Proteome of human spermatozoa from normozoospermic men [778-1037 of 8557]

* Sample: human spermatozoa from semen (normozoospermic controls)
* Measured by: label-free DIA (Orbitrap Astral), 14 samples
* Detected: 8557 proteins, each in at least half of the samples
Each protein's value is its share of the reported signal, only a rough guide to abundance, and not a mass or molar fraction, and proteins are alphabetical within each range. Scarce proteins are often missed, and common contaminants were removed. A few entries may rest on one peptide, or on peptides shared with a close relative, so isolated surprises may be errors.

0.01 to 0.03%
* ABHD14B Putative protein-lysine deacylase ABHD14B [Q96IU4]
* ACAD8 Isobutyryl-CoA dehydrogenase, mitochondrial [Q9UKU7]
* ACSL3 Fatty acid CoA ligase Acsl3 [O95573]
* ADGB Androglobin [Q8N7X0]
* AFG3L2 Mitochondrial inner membrane m-AAA protease component AFG3L2 [Q9Y4W6]
* AGR3 Anterior gradient protein 3 [Q8TD06]
* AHSA1 Activator of 90 kDa heat shock protein ATPase homolog 1 [O95433]
* AIMP2 Aminoacyl tRNA synthase complex-interacting multifunctional protein 2 [Q13155]
* AK9 Adenylate kinase 9 [Q5TCS8]
* ALG1 Chitobiosyldiphosphodolichol beta-mannosyltransferase [Q9BT22]
* AP1B1 AP-1 complex subunit beta-1 [Q10567]
* AP1G1 AP-1 complex subunit gamma-1 [O43747]
* AP2A1 AP-2 complex subunit alpha-1 [O95782]
* APOD Apolipoprotein D [P05090]
* AQP7 Aquaporin-7 [O14520]
* ARF6 ADP-ribosylation factor 6 [P62330]
* ARL3 ADP-ribosylation factor-like protein 3 [P36405]
* ARL8A ADP-ribosylation factor-like protein 8A [Q96BM9]
* ARMT1 Damage-control phosphatase ARMT1 [Q9H993]
* ARRDC5 Arrestin domain-containing protein 5 [A6NEK1]
* ARSA Arylsulfatase A [P15289]
* ATAD1 Outer mitochondrial transmembrane helix translocase [Q8NBU5]
* ATL3 Atlastin-3 [Q6DD88]
* ATP1A1 Sodium/potassium-transporting ATPase subunit alpha-1 [P05023]
* ATP5ME ATP synthase F(0) complex subunit e, mitochondrial [P56385]
* ATP5MF ATP synthase F(0) complex subunit f, mitochondrial [P56134]
* ATP5MJ ATP synthase F(0) complex subunit j, mitochondrial [P56378]
* ATP5MK ATP synthase F(0) complex subunit k, mitochondrial [Q96IX5]
* ATP6V1A V-type proton ATPase catalytic subunit A [P38606]
* ATP6V1B2 V-type proton ATPase subunit B, brain isoform [P21281]
* ATP6V1E2 V-type proton ATPase subunit E 2 [Q96A05]
* BOD1L2 Biorientation of chromosomes in cell division protein 1-like 2 [Q8IYS8]
* BSG Basigin [P35613]
* BZW1 eIF5-mimic protein 2 [Q7L1Q6]
* C17orf75 Protein Njmu-R1 [Q9HAS0]
* CA2 Carbonic anhydrase 2 [P00918]
* CAP1 Adenylyl cyclase-associated protein 1 [Q01518]
* CAPZA2 F-actin-capping protein subunit alpha-2 [P47755]
* CARS1 Cysteine--tRNA ligase, cytoplasmic [P49589]
* CAST Calpastatin [P20810]
* CCDC81 Coiled-coil domain-containing protein 81 [Q6ZN84]
* CEP104 Centrosomal protein of 104 kDa [O60308]
* CFAP161 Cilia- and flagella-associated protein 161 [Q6P656]
* CFAP410 Cilia- and flagella-associated protein 410 [O43822]
* CFAP45 Cilia- and flagella-associated protein 45 [Q9UL16]
* CFAP58 Cilia- and flagella-associated protein 58 [Q5T655]
* CFAP70 Cilia- and flagella-associated protein 70 [Q5T0N1]
* CHID1 Chitinase domain-containing protein 1 [Q9BWS9]
* CIMIP2C Ciliary microtubule inner protein 2C [A6NJV1]
* CMBL Carboxymethylenebutenolidase homolog [Q96DG6]
* CMTM1 CKLF-like MARVEL transmembrane domain-containing protein 1 [Q8IZ96]
* COPB1 Coatomer subunit beta [P53618]
* COPB2 Coatomer subunit beta' [P35606]
* COX20 Cytochrome c oxidase assembly protein COX20, mitochondrial [Q5RI15]
* CPNE8 Copine-8 [Q86YQ8]
* CSNK1G3 Casein kinase I isoform gamma-3 [Q9Y6M4]
* CYLC1 Cylicin-1 [P35663]
* DARS2 Aspartate--tRNA ligase, mitochondrial [Q6PI48]
* DCTN2 Dynactin subunit 2 [Q13561]
* DDT D-dopachrome decarboxylase [P30046]
* DDX3X ATP-dependent RNA helicase DDX3X [O00571]
* DEFB106A Beta-defensin 106 [Q8N104]
* DHRS7 Dehydrogenase/reductase SDR family member 7 [Q9Y394]
* DNAJA2 DnaJ homolog subfamily A member 2 [O60884]
* DNAJA3 DnaJ homolog subfamily A member 3, mitochondrial [Q96EY1]
* DNAJB1 DnaJ homolog subfamily B member 1 [P25685]
* DNAJB11 DnaJ homolog subfamily B member 11 [Q9UBS4]
* DPP7 Dipeptidyl peptidase 2 [Q9UHL4]
* DYNLRB2 Dynein light chain roadblock-type 2 [Q8TF09]
* ECM1 Extracellular matrix protein 1 [Q16610]
* EFCAB3 EF-hand calcium-binding domain-containing protein 3 [Q8N7B9]
* EFHB EF-hand domain-containing family member B [Q8N7U6]
* EIF2S1 Eukaryotic translation initiation factor 2 subunit 1 [P05198]
* EIF3A Eukaryotic translation initiation factor 3 subunit A [Q14152]
* EIF3C Eukaryotic translation initiation factor 3 subunit C [Q99613]
* EIF3K Eukaryotic translation initiation factor 3 subunit K [Q9UBQ5]
* EIF3L Eukaryotic translation initiation factor 3 subunit L [Q9Y262]
* EIF3M Eukaryotic translation initiation factor 3 subunit M [Q7L2H7]
* ELAPOR1 Endosome/lysosome-associated apoptosis and autophagy regulator 1 [Q6UXG2]
* EPHX1 Epoxide hydrolase 1 [P07099]
* EPHX2 Bifunctional epoxide hydrolase 2 [P34913]
* ERP29 Endoplasmic reticulum resident protein 29 [P30040]
* ETF1 Eukaryotic peptide chain release factor subunit 1 [P62495]
* FABP5 Fatty acid-binding protein 5 [Q01469]
* FAM162A Protein FAM162A [Q96A26]
* FAM170A Protein FAM170A [A1A519]
* FAM24A Protein FAM24A [A6NFZ4]
* FARSA Phenylalanine--tRNA ligase alpha subunit [Q9Y285]
* FKBP5 Peptidyl-prolyl cis-trans isomerase FKBP5 [Q13451]
* FLNB Filamin-B [O75369]
* FLOT1 Flotillin-1 [O75955]
* FTMT Ferritin, mitochondrial [Q8N4E7]
* FUCA1 Tissue alpha-L-fucosidase [P04066]
* GAA Lysosomal alpha-glucosidase [P10253]
* GARIN6 Golgi-associated RAB2 interactor protein 6 [Q8NEG0]
* GATD3 Glutamine amidotransferase-like class 1 domain-containing protein 3, mitochondrial [P0DPI2]
* GCN1 Stalled ribosome sensor GCN1 [Q92616]
* GDI1 Rab GDP dissociation inhibitor alpha [P31150]
* GDI2 Rab GDP dissociation inhibitor beta [P50395]
* GEMIN4 Gem-associated protein 4 [P57678]
* GFUS GDP-L-fucose synthase [Q13630]
* GGNBP2 Gametogenetin-binding protein 2 [Q9H3C7]
* GGT1 Glutathione hydrolase 1 proenzyme [P19440]
* GLIPR1L1 GLIPR1-like protein 1 [Q6UWM5]
* GLIPR1L2 GLIPR1-like protein 2 [Q4G1C9]
* GNPAT Dihydroxyacetone phosphate acyltransferase [O15228]
* GPC1 Glypican-1 [P35052]
* GPX1 Glutathione peroxidase 1 [P07203]
* GSPT1 Eukaryotic peptide chain release factor GTP-binding subunit ERF3A [P15170]
* GSTO1 Glutathione S-transferase omega-1 [P78417]
* H1-4 Histone H1.4 [P10412]
* H1-6 Histone H1t [P22492]
* HACL1 2-hydroxyacyl-CoA lyase 1 [Q9UJ83]
* HDAC6 Protein deacetylase HDAC6 [Q9UBN7]
* HEXA Beta-hexosaminidase subunit alpha [P06865]
* HIGD1A HIG1 domain family member 1A, mitochondrial [Q9Y241]
* HMOX2 Heme oxygenase 2 [P30519]
* HVCN1 Voltage-gated hydrogen channel 1 [Q96D96]
* HYDIN Hydrocephalus-inducing protein homolog [Q4G0P3]
* IDH3G Isocitrate dehydrogenase [NAD] subunit gamma, mitochondrial [P51553]
* IQGAP1 Ras GTPase-activating-like protein IQGAP1 [P46940]
* ITM2B Integral membrane protein 2B [Q9Y287]
* KLHL10 Kelch-like protein 10 [Q6JEL2]
* KLK2 Kallikrein-2 [P20151]
* KMT2D Histone-lysine N-methyltransferase 2D [O14686]
* KPNA5 Importin subunit alpha-6 [O15131]
* KRT19 Keratin, type I cytoskeletal 19 [P08727]
* LARS1 Leucine--tRNA ligase, cytoplasmic [Q9P2J5]
* LETM1 Mitochondrial proton/calcium exchanger protein [O95202]
* LYPLAL1 Lysophospholipase-like protein 1 [Q5VWZ2]
* MAOA Amine oxidase [flavin-containing] A [P21397]
* MGST2 Microsomal glutathione S-transferase 2 [Q99735]
* MPI Mannose-6-phosphate isomerase [P34949]
* MROH2B Maestro heat-like repeat-containing protein family member 2B [Q7Z745]
* MT-ATP8 ATP synthase F(0) complex subunit 8 [P03928]
* MUC6 Mucin-6 [Q6W4X9]
* MVD Diphosphomevalonate decarboxylase [P53602]
* MYH11 Myosin-11 [P35749]
* NCSTN Nicastrin [Q92542]
* NDC1 Nucleoporin NDC1 [Q9BTX1]
* NDUFA13 NADH dehydrogenase [ubiquinone] 1 alpha subcomplex subunit 13 [Q9P0J0]
* NDUFAB1 Acyl carrier protein, mitochondrial [O14561]
* NDUFB1 NADH dehydrogenase [ubiquinone] 1 beta subcomplex subunit 1 [O75438]
* NDUFB11 NADH dehydrogenase [ubiquinone] 1 beta subcomplex subunit 11, mitochondrial [Q9NX14]
* NDUFB3 NADH dehydrogenase [ubiquinone] 1 beta subcomplex subunit 3 [O43676]
* NDUFC2 NADH dehydrogenase [ubiquinone] 1 subunit C2 [O95298]
* NDUFS2 NADH dehydrogenase [ubiquinone] iron-sulfur protein 2, mitochondrial [O75306]
* NDUFS7 NADH dehydrogenase [ubiquinone] iron-sulfur protein 7, mitochondrial [O75251]
* NIT1 Deaminated glutathione amidase [Q86X76]
* NME2 Nucleoside diphosphate kinase B [P22392]
* NUP188 Nucleoporin NUP188 [Q5SRE5]
* OTUB1 Ubiquitin thioesterase OTUB1 [Q96FW1]
* PABPC1 Polyadenylate-binding protein 1 [P11940]
* PATE3 Prostate and testis expressed protein 3 [B3GLJ2]
* PCBP1 Poly(rC)-binding protein 1 [Q15365]
* PCMT1 Protein-L-isoaspartate(D-aspartate) O-methyltransferase [P22061]
* PFKL ATP-dependent 6-phosphofructokinase, liver type [P17858]
* PGAM2 Phosphoglycerate mutase 2 [P15259]
* PGRMC1 Membrane-associated progesterone receptor component 1 [O00264]
* PIGBOS1 Protein PIGBOS1 [A0A0B4J2F0]
* PLA2G6 85/88 kDa calcium-independent phospholipase A2 [O60733]
* PMFBP1 Polyamine-modulated factor 1-binding protein 1 [Q8TBY8]
* PPA2 Inorganic pyrophosphatase 2, mitochondrial [Q9H2U2]
* PPM1A Protein phosphatase 1A [P35813]
* PPP1CB Serine/threonine-protein phosphatase PP1-beta catalytic subunit [P62140]
* PPP2CA Serine/threonine-protein phosphatase 2A catalytic subunit alpha isoform [P67775]
* PPP2R1B Serine/threonine-protein phosphatase 2A 65 kDa regulatory subunit A beta isoform [P30154]
* PPP3CB Serine/threonine-protein phosphatase 2B catalytic subunit beta isoform [P16298]
* PRSS50 Probable threonine protease PRSS50 [Q9UI38]
* PRSS8 Prostasin [Q16651]
* PSMC6 26S proteasome regulatory subunit 10B [P62333]
* PSMD8 26S proteasome non-ATPase regulatory subunit 8 [P48556]
* PTPA Serine/threonine-protein phosphatase 2A activator [Q15257]
* QARS1 Glutamine--tRNA ligase [P47897]
* QRICH2 Glutamine-rich protein 2 [Q9H0J4]
* RAB18 Ras-related protein Rab-18 [Q9NP72]
* RAB27A Ras-related protein Rab-27A [P51159]
* RAB28 Ras-related protein Rab-28 [P51157]
* RAB2B Ras-related protein Rab-2B [Q8WUD1]
* RABAC1 Prenylated Rab acceptor protein 1 [Q9UI14]
* RAD23B UV excision repair protein RAD23 homolog B [P54727]
* RANBP1 Ran-specific GTPase-activating protein [P43487]
* RAP1B Ras-related protein Rap-1b [P61224]
* RER1 Protein RER1 [O15258]
* RPL12 Large ribosomal subunit protein uL11 [P30050]
* RPL14 Large ribosomal subunit protein eL14 [P50914]
* RPL18 Large ribosomal subunit protein eL18 [Q07020]
* RPL27A Large ribosomal subunit protein uL15 [P46776]
* RPL4 Large ribosomal subunit protein uL4 [P36578]
* RPL7 Large ribosomal subunit protein uL30 [P18124]
* RPS11 Small ribosomal subunit protein uS17 [P62280]
* RPS12 Small ribosomal subunit protein eS12 [P25398]
* RPS14 Small ribosomal subunit protein uS11 [P62263]
* RPS18 Small ribosomal subunit protein uS13 [P62269]
* RPS25 Small ribosomal subunit protein eS25 [P62851]
* RSPH14 Radial spoke head 14 homolog [Q9UHP6]
* S100A11 Protein S100-A11 [P31949]
* SAMM50 Sorting and assembly machinery component 50 homolog [Q9Y512]
* SARS1 Serine--tRNA ligase, cytoplasmic [P49591]
* SEC63 Translocation protein SEC63 homolog [Q9UGP8]
* SEPTIN7 Septin-7 [Q16181]
* SERPINA5 Plasma serine protease inhibitor [P05154]
* SKP1 S-phase kinase-associated protein 1 [P63208]
* SLC16A1 Monocarboxylate transporter 1 [P53985]
* SLC25A13 Electrogenic aspartate/glutamate antiporter SLC25A13, mitochondrial [Q9UJS0]
* SLC25A20 Mitochondrial carnitine/acylcarnitine carrier protein [O43772]
* SLC25A24 Mitochondrial adenyl nucleotide antiporter SLC25A24 [Q6NUK1]
* SLFNL1 Schlafen-like protein 1 [Q499Z3]
* SOD1 Superoxide dismutase [Cu-Zn] [P00441]
* SPACA7 Sperm acrosome-associated protein 7 [Q96KW9]
* SPAG4 Sperm-associated antigen 4 protein [Q9NPE6]
* SPATA31D3 Spermatogenesis-associated protein 31D3 [P0C874]
* SPATA31F3 Protein SPATA31F3 [A6NFA0]
* SPINK2 Serine protease inhibitor Kazal-type 2 [P20155]
* SPMIP1 Protein SPMIP1 [A0A1B0GUX0]
* SPMIP4 Sperm-associated microtubule inner protein 4 [Q8N865]
* SPMIP7 Protein SPMIP7 [A4D263]
* SPMIP9 Protein SPMIP9 [Q96LM6]
* SPRYD7 SPRY domain-containing protein 7 [Q5W111]
* SRSF11 Serine/arginine-rich splicing factor 11 [Q05519]
* SSR1 Translocon-associated protein subunit alpha [P43307]
* SSR4 Translocon-associated protein subunit delta [P51571]
* STIP1 Stress-induced-phosphoprotein 1 [P31948]
* STK39 STE20/SPS1-related proline-alanine-rich protein kinase [Q9UEW8]
* STOML2 Stomatin-like protein 2, mitochondrial [Q9UJZ1]
* STT3B Dolichyl-diphosphooligosaccharide--protein glycosyltransferase subunit STT3B [Q8TCJ2]
* SURF4 Surfeit locus protein 4 [O15260]
* SYNGR2 Synaptogyrin-2 [O43760]
* TEX44 Testis-expressed protein 44 [Q53QW1]
* TIMP1 Metalloproteinase inhibitor 1 [P01033]
* TKFC Triokinase/FMN cyclase [Q3LXA3]
* TM9SF2 Transmembrane 9 superfamily member 2 [Q99805]
* TM9SF3 Transmembrane 9 superfamily member 3 [Q9HD45]
* TM9SF4 Transmembrane 9 superfamily member 4 [Q92544]
* TMCO5A Transmembrane and coiled-coil domain-containing protein 5A [Q8N6Q1]
* TMED5 Transmembrane emp24 domain-containing protein 5 [Q9Y3A6]
* TMEM191C Transmembrane protein 191C [A6NGB0]
* TMEM258 Dolichyl-diphosphooligosaccharide--protein glycosyltransferase subunit TMEM258 [P61165]
* TMEM97 Sigma intracellular receptor 2 [Q5BJF2]
* TRIM36 E3 ubiquitin-protein ligase TRIM36 [Q9NQ86]
* TRIM69 E3 ubiquitin-protein ligase TRIM69 [Q86WT6]
* TRIML1 Probable E3 ubiquitin-protein ligase TRIML1 [Q8N9V2]
* TTLL12 Tubulin--tyrosine ligase-like protein 12 [Q14166]
* TUBA4A Tubulin alpha-4A chain [P68366]
* TUFT1 Tuftelin [Q9NNX1]
* TXNRD2 Thioredoxin reductase 2, mitochondrial [Q9NNW7]
* UBE2D2 Ubiquitin-conjugating enzyme E2 D2 [P62837]
* UBE2N Ubiquitin-conjugating enzyme E2 N [P61088]
* UBE4A Ubiquitin conjugation factor E4 A [Q14139]
* UCHL1 Ubiquitin carboxyl-terminal hydrolase isozyme L1 [P09936]
* UGGT1 UDP-glucose:glycoprotein glucosyltransferase 1 [Q9NYU2]
* UQCR10 Cytochrome b-c1 complex subunit 9 [Q9UDW1]
* UQCRB Cytochrome b-c1 complex subunit 7 [P14927]
* USP7 Ubiquitin carboxyl-terminal hydrolase 7 [Q93009]
* VPS13A Intermembrane lipid transfer protein VPS13A [Q96RL7]
* WDR1 WD repeat-containing protein 1 [O75083]
* XPO1 Exportin-1 [O14980]
* XPOT Exportin-T [O43592]
* YARS1 Tyrosine--tRNA ligase, cytoplasmic [P54577]
* ZMYND12 Zinc finger MYND domain-containing protein 12 [Q9H0C1]